# Equus caballus Early endosome antigen 1 (EEA1)

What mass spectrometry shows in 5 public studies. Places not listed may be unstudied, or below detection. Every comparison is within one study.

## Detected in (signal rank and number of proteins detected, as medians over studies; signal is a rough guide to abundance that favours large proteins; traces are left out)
  myofibroblasts | rank 390 of 3200 (1 study)
  right ventricle | rank 960 of 4600 (1 study)
  superficial digital flexor tendon | rank 1200 of 4600 (1 study)
  deep digital flexor tendon | rank 1300 of 3900 (1 study)
  common digital extensor tendon | rank 1300 of 3800 (1 study)
  right atrium | rank 1400 of 3900 (2 studies, 890 to 1800)
  left ventricle | rank 1400 of 3600 (2 studies, 880 to 1800)
  left atrium | rank 1400 of 3100 (3 studies, 960 to 2000)